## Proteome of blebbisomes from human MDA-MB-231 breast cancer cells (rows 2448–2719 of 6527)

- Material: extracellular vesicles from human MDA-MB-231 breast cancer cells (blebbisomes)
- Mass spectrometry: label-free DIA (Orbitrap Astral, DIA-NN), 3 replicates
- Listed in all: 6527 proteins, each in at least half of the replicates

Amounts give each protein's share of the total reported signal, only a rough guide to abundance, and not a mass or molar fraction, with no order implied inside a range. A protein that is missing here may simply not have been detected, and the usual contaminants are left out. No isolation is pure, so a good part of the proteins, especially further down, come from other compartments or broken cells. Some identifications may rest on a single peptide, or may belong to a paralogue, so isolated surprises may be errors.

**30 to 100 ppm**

| gene | description | annotated in |
| --- | --- | --- |
| ABCA1 | Phospholipid-transporting ATPase ABCA1 | cell membrane and endosome |
| ABCF2 | ATP-binding cassette sub-family F member 2 |  |
| ACO1 | Cytoplasmic aconitate hydratase | cytoplasm and cytosol |
| ACOX1 | Peroxisomal acyl-coenzyme A oxidase 1 | peroxisome |
| ALDH5A1 | Succinate-semialdehyde dehydrogenase, mitochondrial | mitochondrion |
| ALDH8A1 | 2-aminomuconic semialdehyde dehydrogenase | cytoplasm |
| AMPD2 | AMP deaminase 2 |  |
| ANKFY1 | Rabankyrin-5 | cytoplasm and endosome membrane |
| ANKRD50 | Ankyrin repeat domain-containing protein 50 | endosome |
| API5 | Apoptosis inhibitor 5 | nucleus and cytoplasm |
| APPL1 | DCC-interacting protein 13-alpha | early endosome membrane and nucleus |
| ARF5 | ADP-ribosylation factor 5 | Golgi and cytoplasm |
| ARHGAP29 | Rho GTPase-activating protein 29 |  |
| ARL13B | ADP-ribosylation factor-like protein 13B | cell projection and cilium membrane |
| ARL3 | ADP-ribosylation factor-like protein 3 | Golgi and cytoplasm |
| ARMC6 | Armadillo repeat-containing protein 6 |  |
| ARRDC3 | Arrestin domain-containing protein 3 | cytoplasm and cell membrane |
| ATG2A | Autophagy-related protein 2 homolog A | preautophagosomal structure membrane and lipid droplet |
| ATG9A | Autophagy-related protein 9A | preautophagosomal structure membrane and cytoplasmic vesicle |
| ATP11B | Phospholipid-transporting ATPase IF | recycling endosome membrane and early endosome |
| ATP11C | Phospholipid-transporting ATPase IG | cell membrane and endoplasmic reticulum |
| ATP6V1C1 | V-type proton ATPase subunit C 1 | cytoplasmic vesicle and secretory vesicle |
| ATPAF1 | ATP synthase mitochondrial F1 complex assembly factor 1 | mitochondrion |
| B4GAT1 | Beta-1,4-glucuronyltransferase 1 | Golgi |
| BAIAP2 | BAR/IMD domain-containing adapter protein 2 | cytoplasm and membrane |
| BCAR1 | Breast cancer anti-estrogen resistance protein 1 | cell junction and focal adhesion |
| BLVRB | Flavin reductase (NADPH) | cytoplasm |
| BMPR1A | Bone morphogenetic protein receptor type-1A | cell membrane and cell surface |
| BNIP1 | Vesicle transport protein SEC20 | endoplasmic reticulum and mitochondrion |
| BOLA3 | BolA-like protein 3 | mitochondrion |
| BRI3 | Membrane protein BRI3 | lysosome and cytoplasm |
| BRK1 | Protein BRICK1 | cytoplasm and cytoskeleton |
| C2CD2 | C2 domain-containing protein 2 | membrane |
| C3 | Complement C3 | secreted and cell surface |
| C4A | Complement C4-A | secreted and synapse |
| CAPN5 | Calpain-5 |  |
| CBFB | Core-binding factor subunit beta | nucleus |
| CDC16 | Cell division cycle protein 16 homolog | cytoplasm and cytoskeleton |
| CDCA8 | Borealin | nucleus and nucleolus |
| CDIPT | CDP-diacylglycerol--inositol 3-phosphatidyltransferase | endoplasmic reticulum and cell membrane |
| CHUK | Inhibitor of nuclear factor kappa-B kinase subunit alpha | cytoplasm and nucleus |
| CLCC1 | Chloride channel CLIC-like protein 1 | endoplasmic reticulum |
| CLDN12 | Claudin-12 | cell junction and tight junction |
| CLIP1 | CAP-Gly domain-containing linker protein 1 | cytoplasm and cytoskeleton |
| CNIH4 | Protein cornichon homolog 4 | membrane and endoplasmic reticulum |
| CNN2 | Calponin-2 |  |
| CNNM4 | Metal transporter CNNM4 | cell membrane |
| COQ10B | Coenzyme Q-binding protein COQ10 homolog B, mitochondrial | mitochondrion |
| CSDE1 | Cold shock domain-containing protein E1 | cytoplasm and stress granule |
| CSNK1G2 | Casein kinase I isoform gamma-2 | cytoplasm and cell cortex |
| CSRP1 | Cysteine and glycine-rich protein 1 | nucleus |
| CTDSP1 | Carboxy-terminal domain RNA polymerase II polypeptide A small phosphatase 1 | nucleus |
| CUL5 | Cullin-5 | nucleus |
| CYBA | Cytochrome b-245 light chain | cell membrane |
| CYBRD1 | Plasma membrane ascorbate-dependent reductase CYBRD1 | cell membrane and apical cell membrane |
| DDAH2 | Putative hydrolase DDAH2 | cytoplasm and mitochondrion |
| DDX21 | Nucleolar RNA helicase 2 | nucleus and nucleolus |
| DHRS1 | Dehydrogenase/reductase SDR family member 1 | endoplasmic reticulum |
| DLGAP4 | Disks large-associated protein 4 | membrane |
| DMAC2L | ATP synthase subunit s, mitochondrial | mitochondrion |
| DNAJB4 | DnaJ homolog subfamily B member 4 | cytoplasm and cell membrane |
| DOLK | Dolichol kinase | endoplasmic reticulum |
| DUSP12 | Dual specificity protein phosphatase 12 | nucleus and cytoplasm |
| DYNLL1 | Dynein light chain 1, cytoplasmic | cytoplasm and cytoskeleton |
| EIF3G | Eukaryotic translation initiation factor 3 subunit G | cytoplasm and nucleus |
| EIF4A2 | Eukaryotic initiation factor 4A-II |  |
| EML4 | Echinoderm microtubule-associated protein-like 4 | cytoplasm and cytoskeleton |
| ENDOG | Endonuclease G, mitochondrial | mitochondrion |
| ENOPH1 | Enolase-phosphatase E1 | cytoplasm and nucleus |
| ERAL1 | GTPase Era, mitochondrial | mitochondrion |
| ERMP1 | Endoplasmic reticulum metallopeptidase 1 | endoplasmic reticulum |
| F8A1 | 40-kDa huntingtin-associated protein | cytoplasm and nucleus |
| FAHD1 | Oxaloacetate tautomerase FAHD1, mitochondrial | mitochondrion and cytoplasm |
| FAM241B | Protein FAM241B | membrane |
| FCGRT | IgG receptor FcRn large subunit p51 | cell membrane and endosome membrane |
| FECH | Ferrochelatase, mitochondrial | mitochondrion |
| FKBP3 | Peptidyl-prolyl cis-trans isomerase FKBP3 | nucleus |
| FNDC3B | Fibronectin type III domain-containing protein 3B | membrane |
| FNTA | Protein farnesyltransferase/geranylgeranyltransferase type-1 subunit alpha |  |
| FRYL | Protein furry homolog-like |  |
| GALNT1 | Polypeptide N-acetylgalactosaminyltransferase 1 | Golgi and secreted |
| GBE1 | 1,4-alpha-glucan-branching enzyme |  |
| GDI1 | Rab GDP dissociation inhibitor alpha | cytoplasm and Golgi |
| GET4 | Golgi to ER traffic protein 4 homolog | cytoplasm and cytosol |
| GFUS | GDP-L-fucose synthase |  |
| GGA1 | ADP-ribosylation factor-binding protein GGA1 | Golgi and endosome membrane |
| GHDC | GH3 domain-containing protein | endoplasmic reticulum and nucleus |
| GLIPR1 | Glioma pathogenesis-related protein 1 | membrane |
| GLRX | Glutaredoxin-1 | cytoplasm |
| GLTP | Glycolipid transfer protein | cytoplasm |
| GMFB | Glia maturation factor beta |  |
| GNL1 | Guanine nucleotide-binding protein-like 1 |  |
| GNPAT | Dihydroxyacetone phosphate acyltransferase | peroxisome |
| GPAT4 | Glycerol-3-phosphate acyltransferase 4 | endoplasmic reticulum |
| GSTM1 | Glutathione S-transferase Mu 1 | cytoplasm |
| GYG1 | Glycogenin-1 | cytoplasm and nucleus |
| HAGH | Hydroxyacylglutathione hydrolase, mitochondrial | mitochondrion and cytoplasm |
| HDLBP | Vigilin | cytoplasm and nucleus |
| HECTD1 | E3 ubiquitin-protein ligase HECTD1 |  |
| HIC2 | Hypermethylated in cancer 2 protein | nucleus |
| HID1 | Protein HID1 | cytoplasm and Golgi |
| HSPA14 | Heat shock 70 kDa protein 14 | cytoplasm and cytosol |
| HVCN1 | Voltage-gated hydrogen channel 1 | cell membrane and apical cell membrane |
| IDI1 | Isopentenyl-diphosphate Delta-isomerase 1 | peroxisome |
| IER3IP1 | Immediate early response 3-interacting protein 1 | endoplasmic reticulum |
| IFIT5 | Interferon-induced protein with tetratricopeptide repeats 5 | cell projection and ruffle membrane |
| IFNAR1 | Interferon alpha/beta receptor 1 | cell membrane and late endosome |
| IFNGR2 | Interferon gamma receptor 2 | cell membrane and cytoplasmic vesicle membrane |
| IL13RA1 | Interleukin-13 receptor subunit alpha-1 | membrane |
| IL1RAP | Interleukin-1 receptor accessory protein | cell membrane and secreted |
| IPO11 | Importin-11 | cytoplasm and nucleus |
| IRGQ | Immunity-related GTPase family Q protein | lysosome and cytoplasmic vesicle |
| ITPR2 | Inositol 1,4,5-trisphosphate-gated calcium channel ITPR2 | endoplasmic reticulum and cytoplasmic vesicle |
| KHDRBS1 | KH domain-containing, RNA-binding, signal transduction-associated protein 1 | nucleus and cytoplasm |
| KIAA0319L | Dyslexia-associated protein KIAA0319-like protein | cytoplasmic granule membrane and Golgi |
| KLC1 | Kinesin light chain 1 | cell projection and growth cone |
| KLC2 | Kinesin light chain 2 | cytoplasm and cytoskeleton |
| LAMTOR4 | Ragulator complex protein LAMTOR4 | lysosome |
| LRRC15 | Leucine-rich repeat-containing protein 15 | cell membrane |
| M6PR | Cation-dependent mannose-6-phosphate receptor | lysosome |
| MAP1S | Microtubule-associated protein 1S | nucleus and cytoplasm |
| MARK2 | Serine/threonine-protein kinase MARK2 | cell membrane and cytoplasm |
| MARS2 | Methionine--tRNA ligase, mitochondrial | mitochondrion |
| ME1 | NADP-dependent malic enzyme | cytoplasm |
| ME3 | NADP-dependent malic enzyme, mitochondrial | mitochondrion |
| MICA | MHC class I polypeptide-related sequence A | cell membrane and cytoplasm |
| MICAL2 | [F-actin]-monooxygenase MICAL2 | nucleus and cytoplasm |
| MICU2 | Calcium uptake protein 2, mitochondrial | mitochondrion |
| MIPEP | Mitochondrial intermediate peptidase | mitochondrion |
| MITD1 | MIT domain-containing protein 1 | late endosome membrane and midbody |
| MMAB | Corrinoid adenosyltransferase MMAB | mitochondrion |
| MMGT1 | ER membrane protein complex subunit 5 | endoplasmic reticulum and Golgi |
| MOB4 | MOB-like protein phocein | cytoplasm and perinuclear region |
| MOSPD2 | Motile sperm domain-containing protein 2 | endoplasmic reticulum |
| MRPL16 | Large ribosomal subunit protein uL16m | mitochondrion |
| MRPL27 | Large ribosomal subunit protein bL27m | mitochondrion |
| MT-CO3 | Cytochrome c oxidase subunit 3 | mitochondrion |
| MTERF4 | Transcription termination factor 4, mitochondrial | mitochondrion |
| MTG1 | Mitochondrial ribosome-associated GTPase 1 | mitochondrion |
| MTX1 | Metaxin-1 | membrane and mitochondrion |
| MYBBP1A | Myb-binding protein 1A | cytoplasm and nucleus |
| MYH14 | Myosin-14 |  |
| MYH4 | Myosin-4 | cytoplasm and myofibril |
| MYO9B | Unconventional myosin-IXb | cytoplasm and cell cortex |
| NAT10 | RNA cytidine acetyltransferase | nucleus and nucleolus |
| NBR1 | Next to BRCA1 gene 1 protein | cytoplasm and cytoplasmic vesicle |
| NECAP2 | Adaptin ear-binding coat-associated protein 2 | cytoplasmic vesicle and clathrin-coated vesicle membrane |
| NENF | Neudesin | secreted and extracellular space |
| NIF3L1 | NIF3-like protein 1 | cytoplasm and nucleus |
| NIT1 | Deaminated glutathione amidase | mitochondrion and cytoplasm |
| NME3 | Nucleoside diphosphate kinase 3 | mitochondrion and cytoplasm |
| NME6 | Nucleoside diphosphate kinase 6 |  |
| NNMT | Nicotinamide N-methyltransferase | cytoplasm |
| NPLOC4 | Nuclear protein localization protein 4 homolog | cytoplasm and cytosol |
| OGT | UDP-N-acetylglucosamine--peptide N-acetylglucosaminyltransferase 110 kDa subunit | nucleus and cytoplasm |
| ORAI1 | Calcium release-activated calcium channel protein 1 | cell membrane and basolateral cell membrane |
| OSTM1 | Osteopetrosis-associated transmembrane protein 1 | lysosome |
| OXCT1 | Succinyl-CoA:3-ketoacid coenzyme A transferase 1, mitochondrial | mitochondrion |
| OXSM | 3-oxoacyl-[acyl-carrier-protein] synthase, mitochondrial | mitochondrion |
| P4HA2 | Prolyl 4-hydroxylase subunit alpha-2 | endoplasmic reticulum |
| PBXIP1 | Pre-B-cell leukemia transcription factor-interacting protein 1 | cytoplasm and cytoskeleton |
| PCYOX1L | Prenylcysteine oxidase 1-like | secreted |
| PFDN5 | Prefoldin subunit 5 | nucleus and cytoplasm |
| PFDN6 | Prefoldin subunit 6 |  |
| PHKB | Phosphorylase b kinase regulatory subunit beta | cell membrane |
| PIEZO1 | Piezo-type mechanosensitive ion channel component 1 | endoplasmic reticulum and cell membrane |
| PIGW | Glucosaminyl-phosphatidylinositol-acyltransferase PIGW | endoplasmic reticulum |
| PKN1 | Serine/threonine-protein kinase N1 | cytoplasm and nucleus |
| PKN2 | Serine/threonine-protein kinase N2 | cytoplasm and nucleus |
| PLAT | Tissue-type plasminogen activator | secreted and extracellular space |
| PLCD3 | 1-phosphatidylinositol 4,5-bisphosphate phosphodiesterase delta-3 | membrane and cytoplasm |
| PLSCR3 | Phospholipid scramblase 3 | mitochondrion and nucleus |
| PNPLA6 | Patatin-like phospholipase domain-containing protein 6 | endoplasmic reticulum |
| PNPO | Pyridoxine-5'-phosphate oxidase |  |
| POLG2 | DNA polymerase subunit gamma-2 | mitochondrion |
| PPIC | Peptidyl-prolyl cis-trans isomerase C | cytoplasm |
| PPOX | Protoporphyrinogen oxidase | mitochondrion |
| PPP2R1B | Serine/threonine-protein phosphatase 2A 65 kDa regulatory subunit A beta isoform |  |
| PPP6R1 | Serine/threonine-protein phosphatase 6 regulatory subunit 1 | cytoplasm |
| PRAF2 | PRA1 family protein 2 | endosome membrane |
| PRKCD | Protein kinase C delta type | cytoplasm and perinuclear region |
| PRPS1 | Ribose-phosphate pyrophosphokinase 1 |  |
| PSMB8 | Proteasome subunit beta type-8 | cytoplasm and nucleus |
| PTPN11 | Tyrosine-protein phosphatase non-receptor type 11 | cytoplasm and nucleus |
| PUF60 | Poly(U)-binding-splicing factor PUF60 | nucleus |
| PUM1 | Pumilio homolog 1 | cytoplasm and p-body |
| PUS1 | Pseudouridylate synthase 1 homolog | mitochondrion and nucleus |
| PYCR1 | Pyrroline-5-carboxylate reductase 1, mitochondrial | mitochondrion |
| QTRT1 | Queuine tRNA-ribosyltransferase catalytic subunit 1 | cytoplasm and mitochondrion |
| RAP1GDS1 | Rap1 GTPase-GDP dissociation stimulator 1 | cytoplasm and cytosol |
| RAPH1 | Ras-associated and pleckstrin homology domains-containing protein 1 | cell membrane and cell projection |
| RETSAT | All-trans-retinol 13,14-reductase | endoplasmic reticulum |
| RGS19 | Regulator of G-protein signaling 19 | membrane |
| RHBDF2 | Inactive rhomboid protein 2 | endoplasmic reticulum and cell membrane |
| RHOBTB3 | Rho-related BTB domain-containing protein 3 | Golgi |
| RHOF | Rho-related GTP-binding protein RhoF | cell membrane and cytoplasm |
| RICTOR | Rapamycin-insensitive companion of mTOR | cell membrane and endoplasmic reticulum |
| RIPOR1 | Rho family-interacting cell polarization regulator 1 | cytoplasm and Golgi |
| RNF130 | E3 ubiquitin-protein ligase RNF130 | membrane and cytoplasm |
| RNF213 | E3 ubiquitin-protein ligase RNF213 | cytoplasm and cytosol |
| RPL28 | Large ribosomal subunit protein eL28 | cytoplasm |
| RPL29 | Large ribosomal subunit protein eL29 | cytoplasm |
| RPL37A | Large ribosomal subunit protein eL43 | cytoplasm |
| RPS6KA3 | Ribosomal protein S6 kinase alpha-3 | nucleus and cytoplasm |
| RRAGC | Ras-related GTP-binding protein C | cytoplasm and nucleus |
| RSL1D1 | Ribosomal L1 domain-containing protein 1 | nucleus and nucleolus |
| RTCB | RNA-splicing ligase RtcB homolog | nucleus and cytoplasm |
| SEC16A | Protein transport protein Sec16A | endoplasmic reticulum and Golgi |
| SEC24B | Protein transport protein Sec24B | cytoplasmic vesicle and copii-coated vesicle membrane |
| SF3B2 | Splicing factor 3B subunit 2 | nucleus |
| SH3GLB2 | Endophilin-B2 | cytoplasm |
| SHC1 | SHC-transforming protein 1 | cytoplasm and cell junction |
| SKIC3 | Superkiller complex protein 3 | cytoplasm and nucleus |
| SLC12A7 | Solute carrier family 12 member 7 | cell membrane |
| SLC23A2 | Solute carrier family 23 member 2 | cell membrane |
| SLC25A15 | Mitochondrial ornithine transporter 1 | mitochondrion |
| SLC25A32 | Solute carrier family 25 member 32 | mitochondrion |
| SLC25A51 | Mitochondrial nicotinamide adenine dinucleotide transporter SLC25A51 | mitochondrion |
| SLC29A2 | Equilibrative nucleoside transporter 2 | apical cell membrane and basolateral cell membrane |
| SLC35B1 | Solute carrier family 35 member B1 | endoplasmic reticulum |
| SLC39A10 | Zinc transporter ZIP10 | cell membrane and apical cell membrane |
| SLC43A1 | Large neutral amino acids transporter small subunit 3 | cell membrane and apical cell membrane |
| SMC3 | Structural maintenance of chromosomes protein 3 | nucleus and chromosome |
| SMPD1 | Sphingomyelin phosphodiesterase | lysosome and lipid droplet |
| SNRNP70 | U1 small nuclear ribonucleoprotein 70 kDa | nucleus and nucleoplasm |
| SNTB2 | Beta-2-syntrophin | membrane and cytoplasmic vesicle |
| SNU13 | NHP2-like protein 1 | nucleus and nucleolus |
| SNX5 | Sorting nexin-5 | endosome and early endosome |
| SPRY4 | Protein sprouty homolog 4 | cytoplasm and cell projection |
| SPRYD4 | SPRY domain-containing protein 4 |  |
| SRP54 | Signal recognition particle subunit SRP54 | nucleus and cytoplasm |
| SRSF9 | Serine/arginine-rich splicing factor 9 | nucleus |
| SSB | Lupus La protein | nucleus |
| STARD3 | StAR-related lipid transfer protein 3 | late endosome membrane |
| STIM1 | Stromal interaction molecule 1 | cell membrane and endoplasmic reticulum |
| STK38 | Serine/threonine-protein kinase 38 | nucleus and cytoplasm |
| STXBP2 | Syntaxin-binding protein 2 |  |
| SUN2 | SUN domain-containing protein 2 | nucleus and endosome membrane |
| SWAP70 | Switch-associated protein 70 | cytoplasm and cell membrane |
| TACO1 | Translational activator of cytochrome c oxidase 1 | mitochondrion |
| TAOK1 | Serine/threonine-protein kinase TAO1 | cytoplasm |
| TAOK3 | Serine/threonine-protein kinase TAO3 | cytoplasm and cell membrane |
| TBC1D13 | TBC1 domain family member 13 | membrane and cytoplasm |
| TIMM8B | Mitochondrial import inner membrane translocase subunit Tim8 B | mitochondrion |
| TJP1 | Tight junction protein 1 | cell membrane and cell junction |
| TK1 | Thymidine kinase, cytosolic | cytoplasm |
| TMA7B | Translation machinery-associated protein 7B |  |
| TMEM126B | Complex I assembly factor TMEM126B, mitochondrial | mitochondrion |
| TMEM185A | Transmembrane protein 185A | cell projection and dendrite |
| TNFAIP2 | Tumor necrosis factor alpha-induced protein 2 |  |
| TNIP1 | TNFAIP3-interacting protein 1 | cytoplasm and nucleus |
| TOMM34 | Mitochondrial import receptor subunit TOM34 | cytoplasm and mitochondrion |
| TOMM40L | Mitochondrial import receptor subunit TOM40B | mitochondrion |
| TOMM70 | Mitochondrial import receptor subunit TOM70 | mitochondrion |
| TRIM26 | Tripartite motif-containing protein 26 | cytoplasm and nucleus |
| TUBA8 | Tubulin alpha-8 chain | cytoplasm and cytoskeleton |
| TXNDC15 | Thioredoxin domain-containing protein 15 | cell projection and cilium membrane |
| TYMS | Thymidylate synthase | nucleus and cytoplasm |
| UBE2C | Ubiquitin-conjugating enzyme E2 C |  |
| UBE2E3 | Ubiquitin-conjugating enzyme E2 E3 | nucleus and cytoplasm |
| UBE2Z | Ubiquitin-conjugating enzyme E2 Z | cytoplasm and nucleus |
| UBQLN1 | Ubiquilin-1 | cytoplasm and nucleus |
| UNC45A | Protein unc-45 homolog A | cytoplasm and perinuclear region |
| UNG | Uracil-DNA glycosylase | mitochondrion and nucleus |
| VTI1B | Vesicle transport through interaction with t-SNAREs homolog 1B | early endosome membrane and late endosome membrane |
| WDR26 | WD repeat-containing protein 26 | cytoplasm and nucleus |
| WFS1 | Wolframin | endoplasmic reticulum and cytoplasmic vesicle |
| XPNPEP1 | Xaa-Pro aminopeptidase 1 | cytoplasm and cytosol |
| XXYLT1 | Xyloside xylosyltransferase 1 | endoplasmic reticulum |
| YBEY | Endoribonuclease YbeY | nucleus |
| YIF1A | Protein YIF1A | endoplasmic reticulum and Golgi |
| ZDHHC6 | Palmitoyltransferase ZDHHC6 | endoplasmic reticulum |